== NCU01331 – 13 kDa ribonucleoprotein-associated protein, Neurospora crassa ==

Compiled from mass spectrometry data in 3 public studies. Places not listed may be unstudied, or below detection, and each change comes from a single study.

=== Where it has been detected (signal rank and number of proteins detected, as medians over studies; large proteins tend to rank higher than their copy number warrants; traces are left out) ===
- cultured cells	#1100 of 3200 (2 studies, 970 to 1200)
- conidia	#1700 of 3600 (1 study)
- mycelium	#1700 of 3600 (1 study)